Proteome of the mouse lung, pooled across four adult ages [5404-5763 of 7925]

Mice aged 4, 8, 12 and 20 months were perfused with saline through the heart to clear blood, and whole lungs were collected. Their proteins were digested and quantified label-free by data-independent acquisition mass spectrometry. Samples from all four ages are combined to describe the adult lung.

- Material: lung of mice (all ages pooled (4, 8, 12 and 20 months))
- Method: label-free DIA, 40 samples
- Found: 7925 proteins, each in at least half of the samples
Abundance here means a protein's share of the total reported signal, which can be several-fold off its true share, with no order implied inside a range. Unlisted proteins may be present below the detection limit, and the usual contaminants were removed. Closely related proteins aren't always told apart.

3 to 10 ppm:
{"Gene": "2310061I04Rik", "Description": "RIKEN cDNA 2310061I04 gene"}
{"Gene": "Abca1", "Description": "Phospholipid-transporting ATPase ABCA1"}
{"Gene": "Abcd4", "Description": "Lysosomal cobalamin transporter ABCD4"}
{"Gene": "Abcg1", "Description": "ATP-binding cassette sub-family G member 1"}
{"Gene": "Abhd17b", "Description": "Alpha/beta hydrolase domain-containing protein 17B"}
{"Gene": "Abhd17c", "Description": "Alpha/beta hydrolase domain-containing protein 17C"}
{"Gene": "Ablim2", "Description": "Actin-binding LIM protein 2"}
{"Gene": "Acaa1b", "Description": "3-ketoacyl-CoA thiolase B, peroxisomal"}
{"Gene": "Acot8", "Description": "Acyl-coenzyme A thioesterase 8"}
{"Gene": "Acsl3", "Description": "Fatty acid CoA ligase Acsl3"}
{"Gene": "Adnp", "Description": "Activity-dependent neuroprotector homeobox protein"}
{"Gene": "Afg3l1", "Description": "Mitochondrial inner membrane m-AAA protease component AFG3L1"}
{"Gene": "Ak8", "Description": "Adenylate kinase 8"}
{"Gene": "Akt3", "Description": "RAC-gamma serine/threonine-protein kinase"}
{"Gene": "Alg1", "Description": "Chitobiosyldiphosphodolichol beta-mannosyltransferase"}
{"Gene": "Alg10b", "Description": "Dol-P-Glc:Glc(2)Man(9)GlcNAc(2)-PP-Dol alpha-1,2-glucosyltransferase"}
{"Gene": "Ank2", "Description": "Ankyrin-2"}
{"Gene": "Ankhd1", "Description": "Ankyrin repeat and KH domain-containing 1"}
{"Gene": "Ankib1", "Description": "Ankyrin repeat and IBR domain-containing protein 1"}
{"Gene": "Ankle2", "Description": "Ankyrin repeat and LEM domain-containing protein 2"}
{"Gene": "Ankmy2", "Description": "Ankyrin repeat and MYND domain-containing protein 2"}
{"Gene": "Ankrd28", "Description": "Serine/threonine-protein phosphatase 6 regulatory ankyrin repeat subunit A"}
{"Gene": "Ankrd54", "Description": "Ankyrin repeat domain-containing protein 54"}
{"Gene": "Apobr", "Description": "Apolipoprotein B receptor"}
{"Gene": "Arfgef3", "Description": "Brefeldin A-inhibited guanine nucleotide-exchange protein 3"}
{"Gene": "Arl2bp", "Description": "ADP-ribosylation factor-like protein 2-binding protein"}
{"Gene": "Atg16l1", "Description": "Autophagy-related protein 16-1"}
{"Gene": "Atg9a", "Description": "Autophagy-related protein 9A"}
{"Gene": "Atp2b2", "Description": "Plasma membrane calcium-transporting ATPase 2"}
{"Gene": "Atp6v1c2", "Description": "V-type proton ATPase subunit C 2"}
{"Gene": "Atp9a", "Description": "Probable phospholipid-transporting ATPase IIA"}
{"Gene": "Atxn3", "Description": "Ataxin-3"}
{"Gene": "Avl9", "Description": "Late secretory pathway protein AVL9 homolog"}
{"Gene": "B9d2", "Description": "B9 domain-containing protein 2"}
{"Gene": "Bag4", "Description": "BAG family molecular chaperone regulator 4"}
{"Gene": "Baz1a", "Description": "Bromodomain adjacent to zinc finger domain protein 1A"}
{"Gene": "Bbs1", "Description": "BBSome complex member BBS1"}
{"Gene": "Bcs1l", "Description": "Mitochondrial chaperone BCS1"}
{"Gene": "Bloc1s1", "Description": "Biogenesis of lysosome-related organelles complex 1 subunit 1"}
{"Gene": "Bloc1s4", "Description": "Biogenesis of lysosome-related organelles complex 1 subunit 4"}
{"Gene": "Bola3", "Description": "BolA-like protein 3"}
{"Gene": "Btaf1", "Description": "B-TFIID TATA-box-binding protein-associated factor 1"}
{"Gene": "Bysl", "Description": "Bystin"}
{"Gene": "C1qa", "Description": "Complement C1q subcomponent subunit A"}
{"Gene": "C1qc", "Description": "Complement C1q subcomponent subunit C"}
{"Gene": "C2cd2l", "Description": "Phospholipid transfer protein C2CD2L"}
{"Gene": "C5ar1", "Description": "C5a anaphylatoxin chemotactic receptor 1"}
{"Gene": "Casp2", "Description": "Caspase-2"}
{"Gene": "Ccdc134", "Description": "Coiled-coil domain-containing protein 134"}
{"Gene": "Ccdc68", "Description": "Coiled-coil domain-containing protein 68"}
{"Gene": "Ccdc88b", "Description": "Coiled-coil domain-containing protein 88B"}
{"Gene": "Ccdc91", "Description": "Coiled-coil domain-containing protein 91"}
{"Gene": "Cd40", "Description": "Tumor necrosis factor receptor superfamily member 5"}
{"Gene": "Cebpb", "Description": "CCAAT/enhancer-binding protein beta"}
{"Gene": "Cep43", "Description": "Centrosomal protein 43"}
{"Gene": "Chd3", "Description": "DNA helicase"}
{"Gene": "Clca1", "Description": "Calcium-activated chloride channel regulator 1"}
{"Gene": "Cldn7", "Description": "Claudin-7"}
{"Gene": "Clec4f", "Description": "C-type lectin domain family 4 member F"}
{"Gene": "Cnksr1", "Description": "Connector enhancer of kinase suppressor of Ras 1"}
{"Gene": "Cnot7", "Description": "CCR4-NOT transcription complex subunit 7"}
{"Gene": "Cnst", "Description": "Consortin"}
{"Gene": "Cog4", "Description": "Conserved oligomeric Golgi complex subunit 4"}
{"Gene": "Col3a1", "Description": "Collagen alpha-1(III) chain"}
{"Gene": "Commd5", "Description": "COMM domain-containing protein 5"}
{"Gene": "Cox15", "Description": "Heme A synthase COX15"}
{"Gene": "Cradd", "Description": "Death domain-containing protein CRADD"}
{"Gene": "Crispld2", "Description": "Cysteine-rich secretory protein LCCL domain-containing 2"}
{"Gene": "Crybg3", "Description": "Beta/gamma crystallin domain-containing protein 3"}
{"Gene": "Csf1", "Description": "Macrophage colony-stimulating factor 1"}
{"Gene": "Csnk1g1", "Description": "Casein kinase I isoform gamma-1"}
{"Gene": "Ctc1", "Description": "CST complex subunit CTC1"}
{"Gene": "Cux1", "Description": "Homeobox protein cut-like 1"}
{"Gene": "Cyp2g1", "Description": "Cytochrome P450"}
{"Gene": "Cyp4f16", "Description": "Cytochrome P450 CYP4F16"}
{"Gene": "Cys1", "Description": "Cystin-1"}
{"Gene": "D17h6s53e", "Description": "Uncharacterized protein C6orf47 homolog"}
{"Gene": "Dcaf11", "Description": "DDB1- and CUL4-associated factor 11"}
{"Gene": "Dcun1d5", "Description": "DCN1-like protein 5"}
{"Gene": "Ddx10", "Description": "Probable ATP-dependent RNA helicase DDX10"}
{"Gene": "Dennd1b", "Description": "DENN domain-containing protein 1B"}
{"Gene": "Dennd2d", "Description": "DENN domain-containing protein 2D"}
{"Gene": "Dennd5a", "Description": "DENN domain-containing protein 5A"}
{"Gene": "Dkk3", "Description": "Dickkopf-related protein 3"}
{"Gene": "Dnaaf10", "Description": "Dynein axonemal assembly factor 10"}
{"Gene": "Dnah9", "Description": "Dynein, axonemal, heavy chain 9"}
{"Gene": "Dnajc5", "Description": "DnaJ homolog subfamily C member 5"}
{"Gene": "Dnal1", "Description": "Dynein axonemal light chain 1"}
{"Gene": "Dok2", "Description": "Docking protein 2"}
{"Gene": "Dpcd", "Description": "Protein DPCD"}
{"Gene": "Dsg3", "Description": "Desmoglein-3"}
{"Gene": "Dtnb", "Description": "Dystrobrevin beta"}
{"Gene": "Ecsit", "Description": "Evolutionarily conserved signaling intermediate in Toll pathway, mitochondrial"}
{"Gene": "Efhc2", "Description": "EF-hand domain-containing family member C2"}
{"Gene": "Elac2", "Description": "Zinc phosphodiesterase ELAC protein 2"}
{"Gene": "Eloa", "Description": "Elongin-A"}
{"Gene": "Elovl5", "Description": "Very long chain fatty acid elongase 5"}
{"Gene": "Elp4", "Description": "Elongator complex protein 4"}
{"Gene": "Epha2", "Description": "Ephrin type-A receptor 2"}
{"Gene": "Esrp1", "Description": "Epithelial splicing regulatory protein 1"}
{"Gene": "Exosc3", "Description": "Exosome complex component RRP40"}
{"Gene": "Exosc5", "Description": "Exosome complex component RRP46"}
{"Gene": "F9", "Description": "Coagulation factor IX"}
{"Gene": "Fam107b", "Description": "Protein FAM107B"}
{"Gene": "Fam151b", "Description": "Protein FAM151B"}
{"Gene": "Fam221a", "Description": "Protein FAM221A"}
{"Gene": "Fam76b", "Description": "Protein FAM76B"}
{"Gene": "Far1", "Description": "Fatty acyl-CoA reductase 1"}
{"Gene": "Fars2", "Description": "Phenylalanine--tRNA ligase, mitochondrial"}
{"Gene": "Fcgr2", "Description": "Low affinity immunoglobulin gamma Fc region receptor II"}
{"Gene": "Fgfr2", "Description": "Fibroblast growth factor receptor 2"}
{"Gene": "Foxf1", "Description": "Forkhead box protein F1"}
{"Gene": "Fyttd1", "Description": "UAP56-interacting factor"}
{"Gene": "Fzd4", "Description": "Frizzled-4"}
{"Gene": "Galnt1", "Description": "Polypeptide N-acetylgalactosaminyltransferase 1"}
{"Gene": "Gap43", "Description": "Neuromodulin"}
{"Gene": "Gfra2", "Description": "GDNF family receptor alpha-2"}
{"Gene": "Gja5", "Description": "Gap junction alpha-5 protein"}
{"Gene": "Gla", "Description": "Alpha-galactosidase A"}
{"Gene": "Gm11639", "Description": "Predicted gene 11639"}
{"Gene": "Gng7", "Description": "Guanine nucleotide-binding protein G(I)/G(S)/G(O) subunit gamma-7"}
{"Gene": "Golga4", "Description": "Golgin subfamily A member 4"}
{"Gene": "Golim4", "Description": "Golgi integral membrane protein 4"}
{"Gene": "Gpn1", "Description": "GPN-loop GTPase 1"}
{"Gene": "Gpn2", "Description": "GPN-loop GTPase 2"}
{"Gene": "Grb10", "Description": "Growth factor receptor-bound protein 10"}
{"Gene": "Gtf3c2", "Description": "General transcription factor 3C polypeptide 2"}
{"Gene": "H2-Eb1", "Description": "H-2 class II histocompatibility antigen, E-B beta chain"}
{"Gene": "H2-T23", "Description": "H-2 class I histocompatibility antigen, D-37 alpha chain"}
{"Gene": "Hacd2", "Description": "Very-long-chain (3R)-3-hydroxyacyl-CoA dehydratase 2"}
{"Gene": "Hacl1", "Description": "2-hydroxyacyl-CoA lyase 1"}
{"Gene": "Hax1", "Description": "HCLS1-associated protein X-1"}
{"Gene": "Hdac10", "Description": "Polyamine deacetylase HDAC10"}
{"Gene": "Heatr3", "Description": "HEAT repeat-containing protein 3"}
{"Gene": "Helz2", "Description": "3'-5' exoribonuclease HELZ2"}
{"Gene": "Hmgn1", "Description": "Non-histone chromosomal protein HMG-14"}
{"Gene": "Hoga1", "Description": "4-hydroxy-2-oxoglutarate aldolase, mitochondrial"}
{"Gene": "Ids", "Description": "Iduronate 2-sulfatase"}
{"Gene": "Ift140", "Description": "Intraflagellar transport protein 140 homolog"}
{"Gene": "Ift25", "Description": "Intraflagellar transport protein 25 homolog"}
{"Gene": "Ift80", "Description": "Intraflagellar transport protein 80 homolog"}
{"Gene": "Ighv1-11", "Description": "Immunoglobulin heavy variable V1-11"}
{"Gene": "Ighv1-55", "Description": "Immunoglobulin heavy variable 1-55"}
{"Gene": "Ighv14-2", "Description": "Immunoglobulin heavy variable 14-2"}
{"Gene": "Igkv12-89", "Description": "Immunoglobulin kappa chain variable 12-89"}
{"Gene": "Igkv4-63", "Description": "Immunoglobulin kappa variable 4-63"}
{"Gene": "Igkv4-68", "Description": "Immunoglobulin kappa variable 4-68"}
{"Gene": "Igkv8-30", "Description": "Immunoglobulin kappa chain variable 8-30"}
{"Gene": "Ikzf3", "Description": "Zinc finger protein Aiolos"}
{"Gene": "Inpp4a", "Description": "Inositol polyphosphate-4-phosphatase type I A"}
{"Gene": "Ints2", "Description": "Integrator complex subunit 2"}
{"Gene": "Ints4", "Description": "Integrator complex subunit 4"}
{"Gene": "Ints6", "Description": "Integrator complex subunit 6"}
{"Gene": "Ints7", "Description": "Integrator complex subunit 7"}
{"Gene": "Ints8", "Description": "Integrator complex subunit 8"}
{"Gene": "Ints9", "Description": "Integrator complex subunit 9"}
{"Gene": "Ipo4", "Description": "Importin-4"}
{"Gene": "Ipo8", "Description": "Importin-8"}
{"Gene": "Irak4", "Description": "Interleukin-1 receptor-associated kinase 4"}
{"Gene": "Irf4", "Description": "Interferon regulatory factor 4"}
{"Gene": "Itm2c", "Description": "Integral membrane protein 2C"}
{"Gene": "Itpr2", "Description": "Inositol 1,4,5-trisphosphate-gated calcium channel ITPR2"}
{"Gene": "Kat7", "Description": "Histone acetyltransferase KAT7"}
{"Gene": "Khk", "Description": "Ketohexokinase"}
{"Gene": "Kiaa2013", "Description": "Uncharacterized protein KIAA2013"}
{"Gene": "Kif3b", "Description": "Kinesin-like protein KIF3B"}
{"Gene": "Kifap3", "Description": "Kinesin-associated protein 3"}
{"Gene": "Kifbp", "Description": "KIF-binding protein"}
{"Gene": "Klc3", "Description": "Kinesin light chain 3"}
{"Gene": "Kti12", "Description": "Protein KTI12 homolog"}
{"Gene": "Larp4b", "Description": "La-related protein 4B"}
{"Gene": "Lbp", "Description": "Lipopolysaccharide-binding protein"}
{"Gene": "Lnx2", "Description": "Ligand of Numb protein X 2"}
{"Gene": "Lrrc20", "Description": "Leucine-rich repeat-containing protein 20"}
{"Gene": "Ltn1", "Description": "E3 ubiquitin-protein ligase listerin"}
{"Gene": "Map1a", "Description": "Microtubule-associated protein 1A"}
{"Gene": "Mapkapk3", "Description": "MAP kinase-activated protein kinase 3"}
{"Gene": "Matn4", "Description": "Matrilin-4"}
{"Gene": "Mbd3", "Description": "Methyl-CpG-binding domain protein 3"}
{"Gene": "Mbl2", "Description": "Mannose-binding protein C"}
{"Gene": "Mea1", "Description": "Male-enhanced antigen 1"}
{"Gene": "Meak7", "Description": "MTOR-associated protein MEAK7"}
{"Gene": "Med23", "Description": "Mediator of RNA polymerase II transcription subunit 23"}
{"Gene": "Med25", "Description": "Mediator of RNA polymerase II transcription subunit 25"}
{"Gene": "Mgrn1", "Description": "E3 ubiquitin-protein ligase MGRN1"}
{"Gene": "Mib1", "Description": "E3 ubiquitin-protein ligase MIB1"}
{"Gene": "Mkrn2", "Description": "E3 ubiquitin-protein ligase makorin-2"}
{"Gene": "Mmp2", "Description": "72 kDa type IV collagenase"}
{"Gene": "Morf4l1", "Description": "Mortality factor 4-like protein 1"}
{"Gene": "Mpig6b", "Description": "Megakaryocyte and platelet inhibitory receptor G6b"}
{"Gene": "Mrfap1", "Description": "MORF4 family-associated protein 1"}
{"Gene": "Mrgprf", "Description": "Mas-related G-protein coupled receptor member F"}
{"Gene": "Mrpl13", "Description": "Large ribosomal subunit protein uL13m"}
{"Gene": "Mrpl37", "Description": "Large ribosomal subunit protein mL37"}
{"Gene": "Mrpl41", "Description": "Large ribosomal subunit protein mL41"}
{"Gene": "Mrpl49", "Description": "Large ribosomal subunit protein mL49"}
{"Gene": "Mrps17", "Description": "Small ribosomal subunit protein uS17m"}
{"Gene": "Mtpap", "Description": "Poly(A) RNA polymerase, mitochondrial"}
{"Gene": "Mtr", "Description": "Methionine synthase"}
{"Gene": "Mturn", "Description": "Maturin"}
{"Gene": "Naa20", "Description": "N-alpha-acetyltransferase 20"}
{"Gene": "Nat10", "Description": "RNA cytidine acetyltransferase"}
{"Gene": "Ncbp3", "Description": "Nuclear cap-binding protein subunit 3"}
{"Gene": "Ncdn", "Description": "Neurochondrin"}
{"Gene": "Nckipsd", "Description": "NCK-interacting protein with SH3 domain"}
{"Gene": "Ncor1", "Description": "Nuclear receptor corepressor 1"}
{"Gene": "Ndc1", "Description": "Nucleoporin NDC1"}
{"Gene": "Nedd1", "Description": "Protein NEDD1"}
{"Gene": "Nf2", "Description": "Merlin"}
{"Gene": "Nifk", "Description": "MKI67 FHA domain-interacting nucleolar phosphoprotein"}
{"Gene": "Nme9", "Description": "Thioredoxin domain-containing protein 6"}
{"Gene": "Nmnat3", "Description": "Nicotinamide/nicotinic acid mononucleotide adenylyltransferase 3"}
{"Gene": "Nop9", "Description": "Nucleolar protein 9"}
{"Gene": "Nova1", "Description": "RNA-binding protein Nova-1"}
{"Gene": "Ntan1", "Description": "Protein N-terminal asparagine amidohydrolase"}
{"Gene": "Nudt7", "Description": "Peroxisomal coenzyme A diphosphatase NUDT7"}
{"Gene": "Ocrl", "Description": "Inositol polyphosphate 5-phosphatase OCRL"}
{"Gene": "Ostm1", "Description": "Osteopetrosis-associated transmembrane protein 1"}
{"Gene": "Oxnad1", "Description": "Oxidoreductase NAD-binding domain-containing protein 1"}
{"Gene": "Paip2", "Description": "Polyadenylate-binding protein-interacting protein 2"}
{"Gene": "Parl", "Description": "Presenilin-associated rhomboid-like protein, mitochondrial"}
{"Gene": "Parp10", "Description": "Protein mono-ADP-ribosyltransferase PARP10"}
{"Gene": "Pbld2", "Description": "Phenazine biosynthesis-like domain-containing protein 2"}
{"Gene": "Pcsk6", "Description": "Proprotein convertase subtilisin/kexin type 6"}
{"Gene": "Pde3b", "Description": "cGMP-inhibited 3',5'-cyclic phosphodiesterase 3B"}
{"Gene": "Pde8a", "Description": "High affinity cAMP-specific and IBMX-insensitive 3',5'-cyclic phosphodiesterase 8A"}
{"Gene": "Pex11b", "Description": "Peroxisomal membrane protein 11B"}
{"Gene": "Phf8", "Description": "Histone lysine demethylase PHF8"}
{"Gene": "Pih1d1", "Description": "PIH1 domain-containing protein 1"}
{"Gene": "Pik3c2a", "Description": "Phosphatidylinositol 4-phosphate 3-kinase C2 domain-containing subunit alpha"}
{"Gene": "Pik3ca", "Description": "Phosphatidylinositol 4,5-bisphosphate 3-kinase catalytic subunit alpha isoform"}
{"Gene": "Plcl1", "Description": "Inactive phospholipase C-like protein 1"}
{"Gene": "Plcxd3", "Description": "PI-PLC X domain-containing protein 3"}
{"Gene": "Pld1", "Description": "Phospholipase D1"}
{"Gene": "Plxnb1", "Description": "Plexin-B1"}
{"Gene": "Plxnc1", "Description": "Plexin-C1"}
{"Gene": "Pm20d1", "Description": "N-fatty-acyl-amino acid synthase/hydrolase PM20D1"}
{"Gene": "Pnpla8", "Description": "Calcium-independent phospholipase A2-gamma"}
{"Gene": "Poglut2", "Description": "Protein O-glucosyltransferase 2"}
{"Gene": "Pogz", "Description": "Pogo transposable element with ZNF domain"}
{"Gene": "Pold2", "Description": "DNA polymerase delta subunit 2"}
{"Gene": "Pop1", "Description": "Processing of 1, ribonuclease P/MRP family, (S. cerevisiae)"}
{"Gene": "Pop5", "Description": "Ribonuclease P/MRP protein subunit POP5"}
{"Gene": "Ppil3", "Description": "Peptidyl-prolyl cis-trans isomerase-like 3"}
{"Gene": "Ppp1r16b", "Description": "Protein phosphatase 1 regulatory inhibitor subunit 16B"}
{"Gene": "Ppp4r2", "Description": "Serine/threonine-protein phosphatase 4 regulatory subunit 2"}
{"Gene": "Prdm16", "Description": "Histone-lysine N-methyltransferase PRDM16"}
{"Gene": "Prickle2", "Description": "Prickle-like protein 2"}
{"Gene": "Prkd1", "Description": "Serine/threonine-protein kinase D1"}
{"Gene": "Prkg2", "Description": "cGMP-dependent protein kinase 2"}
{"Gene": "Psmg2", "Description": "Proteasome assembly chaperone 2"}
{"Gene": "Ptpn2", "Description": "Tyrosine-protein phosphatase non-receptor type 2"}
{"Gene": "Pum2", "Description": "Pumilio homolog 2"}
{"Gene": "Pxdc1", "Description": "PX domain-containing protein 1"}
{"Gene": "Pygo2", "Description": "Pygopus 2"}
{"Gene": "Qtrt1", "Description": "Queuine tRNA-ribosyltransferase catalytic subunit 1"}
{"Gene": "Qtrt2", "Description": "Queuine tRNA-ribosyltransferase accessory subunit 2"}
{"Gene": "Rab24", "Description": "Ras-related protein Rab-24"}
{"Gene": "Ranbp10", "Description": "Ran-binding protein 10"}
{"Gene": "Rasa4", "Description": "Ras GTPase-activating protein 4"}
{"Gene": "Rasgrf2", "Description": "Ras-specific guanine nucleotide-releasing factor 2"}
{"Gene": "Rassf8", "Description": "Ras association domain-containing protein 8"}
{"Gene": "Rbbp6", "Description": "E3 ubiquitin-protein ligase RBBP6"}
{"Gene": "Rbfox2", "Description": "RNA binding protein fox-1 homolog 2"}
{"Gene": "Rbm26", "Description": "RNA-binding protein 26"}
{"Gene": "Rdh13", "Description": "Retinol dehydrogenase 13"}
{"Gene": "Rfc5", "Description": "Replication factor C subunit 5"}
{"Gene": "Rfx1", "Description": "MHC class II regulatory factor RFX1"}
{"Gene": "Rgs3", "Description": "Regulator of G-protein signaling 3"}
{"Gene": "Rhof", "Description": "Rho-related GTP-binding protein RhoF"}
{"Gene": "Rhoj", "Description": "Rho-related GTP-binding protein RhoJ"}
{"Gene": "Rnaseh2c", "Description": "Ribonuclease H2 subunit C"}
{"Gene": "Rnf141", "Description": "RING finger protein 141"}
{"Gene": "Rnf170", "Description": "E3 ubiquitin-protein ligase RNF170"}
{"Gene": "Rnf185", "Description": "E3 ubiquitin-protein ligase RNF185"}
{"Gene": "Rnf39", "Description": "Ring finger protein 39"}
{"Gene": "Rnf40", "Description": "E3 ubiquitin-protein ligase BRE1B"}
{"Gene": "Rprd1a", "Description": "Regulation of nuclear pre-mRNA domain-containing protein 1A"}
{"Gene": "Rprd2", "Description": "Regulation of nuclear pre-mRNA domain-containing protein 2"}
{"Gene": "Rps6kc1", "Description": "Ribosomal protein S6 kinase delta-1"}
{"Gene": "Rxra", "Description": "Retinoic acid receptor RXR-alpha"}
{"Gene": "Saal1", "Description": "Protein SAAL1"}
{"Gene": "Scarb1", "Description": "Scavenger receptor class B member 1"}
{"Gene": "Scgb3a1", "Description": "Secretoglobin family 3A member 1"}
{"Gene": "Scoc", "Description": "Short coiled-coil protein"}
{"Gene": "Scube2", "Description": "Signal peptide, CUB and EGF-like domain-containing protein 2"}
{"Gene": "Selp", "Description": "P-selectin"}
{"Gene": "Setd1a", "Description": "Histone-lysine N-methyltransferase SETD1A"}
{"Gene": "Sgcg", "Description": "Gamma-sarcoglycan"}
{"Gene": "Sh3d19", "Description": "SH3 domain-containing protein 19"}
{"Gene": "Shpk", "Description": "Sedoheptulokinase"}
{"Gene": "Sidt2", "Description": "SID1 transmembrane family member 2"}
{"Gene": "Skap2", "Description": "Src kinase-associated phosphoprotein 2"}
{"Gene": "Slc15a4", "Description": "Solute carrier family 15 member 4"}
{"Gene": "Slc1a4", "Description": "Neutral amino acid transporter A"}
{"Gene": "Slc39a10", "Description": "Zinc transporter ZIP10"}
{"Gene": "Slc66a3", "Description": "Solute carrier family 66 member 3"}
{"Gene": "Slc9a3r2", "Description": "Na(+)/H(+) exchange regulatory cofactor NHE-RF2"}
{"Gene": "Smg1", "Description": "Serine/threonine-protein kinase SMG1"}
{"Gene": "Smpd1", "Description": "Sphingomyelin phosphodiesterase"}
{"Gene": "Snx14", "Description": "Sorting nexin-14"}
{"Gene": "Snx21", "Description": "Sorting nexin-21"}
{"Gene": "Snx30", "Description": "Sorting nexin-30"}
{"Gene": "Sorcs2", "Description": "VPS10 domain-containing receptor SorCS2"}
{"Gene": "Sos1", "Description": "Son of sevenless homolog 1"}
{"Gene": "Spag6", "Description": "Sperm-associated antigen 6"}
{"Gene": "Spag7", "Description": "Sperm-associated antigen 7"}
{"Gene": "Spint1", "Description": "Kunitz-type protease inhibitor 1"}
{"Gene": "Srr", "Description": "Serine racemase"}
{"Gene": "Stk11ip", "Description": "Serine/threonine-protein kinase 11-interacting protein"}
{"Gene": "Stk38l", "Description": "Serine/threonine-protein kinase 38-like"}
{"Gene": "Stn1", "Description": "CST complex subunit STN1"}
{"Gene": "Stx2", "Description": "Syntaxin-2"}
{"Gene": "Sumf1", "Description": "Formylglycine-generating enzyme"}
{"Gene": "Syn1", "Description": "Synapsin-1"}
{"Gene": "Taok2", "Description": "Serine/threonine-protein kinase TAO2"}
{"Gene": "Tars2", "Description": "Threonine--tRNA ligase, mitochondrial"}
{"Gene": "Tcap", "Description": "Telethonin"}
{"Gene": "Tdrp", "Description": "Testis development-related protein"}
{"Gene": "Tgfbr3", "Description": "Transforming growth factor beta receptor type 3"}
{"Gene": "Tia1", "Description": "Cytotoxic granule associated RNA binding protein TIA1"}
{"Gene": "Tk2", "Description": "Thymidine kinase 2, mitochondrial"}
{"Gene": "Tmem120a", "Description": "Transmembrane protein 120A"}
{"Gene": "Tor1a", "Description": "Torsin-1A"}
{"Gene": "Traf3", "Description": "TNF receptor-associated factor 3"}
{"Gene": "Traf7", "Description": "E3 ubiquitin-protein ligase TRAF7"}
{"Gene": "Trafd1", "Description": "TRAF-type zinc finger domain-containing protein 1"}
{"Gene": "Trappc9", "Description": "Trafficking protein particle complex subunit 9"}
{"Gene": "Trex1", "Description": "Three-prime repair exonuclease 1"}
{"Gene": "Trmt6", "Description": "tRNA (adenine(58)-N(1))-methyltransferase non-catalytic subunit TRM6"}
{"Gene": "Tstd1", "Description": "Thiosulfate sulfurtransferase (rhodanese)-like domain-containing 1"}
{"Gene": "Ttc4", "Description": "Tetratricopeptide repeat protein 4"}
{"Gene": "Tubb3", "Description": "Tubulin beta-3 chain"}
{"Gene": "Twsg1", "Description": "Twisted gastrulation protein homolog 1"}
{"Gene": "Txnrd3", "Description": "Thioredoxin reductase 3"}
{"Gene": "Tyk2", "Description": "Non-receptor tyrosine-protein kinase TYK2"}
{"Gene": "Ube2e2", "Description": "Ubiquitin-conjugating enzyme E2 E2"}
{"Gene": "Ube2f", "Description": "NEDD8-conjugating enzyme UBE2F"}
{"Gene": "Ube2q1", "Description": "Ubiquitin-conjugating enzyme E2 Q1"}
{"Gene": "Ubr3", "Description": "E3 ubiquitin-protein ligase UBR3"}
{"Gene": "Ubtd2/Ubtd1", "Description": "Ubiquitin domain-containing protein 2"}
{"Gene": "Ugt1a6b", "Description": "UDP-glucuronosyltransferase"}
{"Gene": "Vasn", "Description": "Vasorin"}
{"Gene": "Vav2", "Description": "Guanine nucleotide exchange factor VAV2"}
{"Gene": "Vegfa", "Description": "Vascular endothelial growth factor A, long form"}
{"Gene": "Vps50", "Description": "Syndetin"}
{"Gene": "Wdfy3", "Description": "WD repeat and FYVE domain-containing protein 3"}
{"Gene": "Wdr45b", "Description": "WD repeat domain phosphoinositide-interacting protein 3"}
{"Gene": "Wipi1", "Description": "WD repeat domain phosphoinositide-interacting protein 1"}
{"Gene": "Wrnip1", "Description": "ATPase WRNIP1"}
{"Gene": "Wwc1", "Description": "Protein KIBRA"}
{"Gene": "Xrcc1", "Description": "DNA repair protein XRCC1"}
{"Gene": "Xrcc5", "Description": "X-ray repair cross-complementing protein 5"}
{"Gene": "Xrcc6", "Description": "X-ray repair cross-complementing protein 6"}
{"Gene": "Ylpm1", "Description": "YLP motif-containing protein 1"}
{"Gene": "Zbp1", "Description": "Z-DNA-binding protein 1"}
{"Gene": "Zbtb7a", "Description": "Zinc finger and BTB domain-containing protein 7A"}
{"Gene": "Zeb2", "Description": "Zinc finger E-box-binding homeobox 2"}
{"Gene": "Zfp512b", "Description": "Zinc finger protein 512B"}
{"Gene": "Zfx", "Description": "Zinc finger X-chromosomal protein"}